Title: borD (Prophage lipoprotein Bor homolog) in Escherichia coli

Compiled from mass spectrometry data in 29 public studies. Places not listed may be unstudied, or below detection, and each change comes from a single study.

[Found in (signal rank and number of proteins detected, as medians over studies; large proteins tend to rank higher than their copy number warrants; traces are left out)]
- cultured cells (Escherichia coli with Escherichia phage hildybeyeler) — rank 510 of 2400 (1 study)
- cultured cells — rank 550 of 1700 (23 studies, middle half 290 to 950)

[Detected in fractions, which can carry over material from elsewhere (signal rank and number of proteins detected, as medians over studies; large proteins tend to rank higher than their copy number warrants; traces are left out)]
- cultured cells, extracellular vesicles — rank 8 of 660 (2 studies, 3 to 14)
- cultured cells, membrane vesicles, gradient fraction 10 — rank 54 of 1100 (1 study)
- cultured cells, membrane vesicles, gradient fraction 8 — rank 71 of 2000 (1 study)
- cultured cells, membrane vesicles — rank 76 of 1500 (1 study)
- cultured cells, outer membrane vesicles — rank 41 of 210 (1 study)
- cultured cells, inclusion bodies — rank 98 of 1100 (1 study)
- cultured cells, membrane vesicles, gradient fraction 11 — rank 140 of 1900 (1 study)
- cultured cells, membrane vesicles, gradient fraction 7 — rank 170 of 2000 (1 study)
- cultured cells, membrane vesicles, gradient fraction 6 — rank 240 of 2000 (1 study)
- cultured cells, membranes — rank 250 of 2000 (1 study)
- cultured cells, insoluble fraction — rank 280 of 2000 (2 studies, 91 to 470)
- cultured cells, membrane vesicles, gradient fraction 5 — rank 380 of 2000 (1 study)
- cultured cells, membrane vesicles, gradient fraction 4 — rank 560 of 2000 (1 study)

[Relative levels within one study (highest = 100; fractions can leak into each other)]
- fractions of cultured cells: membrane vesicles, gradient fraction 8 100, membrane vesicles 94, membrane vesicles, gradient fraction 10 93, membrane vesicles, gradient fraction 11 68, down to membrane vesicles, gradient fraction 3 5

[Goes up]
- hfq deletion vs wild type, in Escherichia coli K-12 MG1655 cells grown in Gutnick minimal medium and nitrogen-starved for 24 h: 2.6× (n=3)
- nitroxoline-resistant mutant M1 vs wild type, in Escherichia coli ATCC 25922 grown to early stationary phase in Mueller-Hinton broth: 1.6× (n=4)
- glucose plus casamino acids vs glucose only, wild type, in Escherichia coli BW25113 cells grown in M9 minimal medium: 1.5× (n=3)
- tolC ybjP double deletion vs wild type, exponential phase, in Escherichia coli BW25113 cells grown in Mueller Hinton broth, exponential phase: 4.8× (n=3)
- tolC ybjP double deletion vs wild type, stationary phase, in Escherichia coli BW25113 cells grown in Mueller Hinton broth, stationary phase: 7.3× (n=3)

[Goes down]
- fur ryhB double deletion vs wild type, anaerobic growth, in uropathogenic Escherichia coli CFT073 cells grown in MOPS glucose minimal medium: 3.5× (n=3)
- aerobic vs anaerobic growth, wild type, in uropathogenic Escherichia coli CFT073 cells grown in MOPS glucose minimal medium: 2.9× (n=3)
- aerobic vs anaerobic growth, wild type, in Escherichia coli K-12 MG1655 cells grown in MOPS glucose minimal medium: 4.5× (n=3)
- argR deletion vs wild type, both in glucose, in Escherichia coli BW25113 cells grown in M9 minimal medium: 5.2× (n=3)
- argR deletion vs wild type, both in glucose plus L-arginine, in Escherichia coli BW25113 cells grown in M9 minimal medium: 4.5× (n=3)
- argR deletion vs wild type, both in glucose plus casamino acids, in Escherichia coli BW25113 cells grown in M9 minimal medium: 6.4× (n=3)

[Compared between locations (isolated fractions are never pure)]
- outer membrane vesicles vs parent whole bacteria, in Escherichia coli cultured cells: 260× higher (n=3)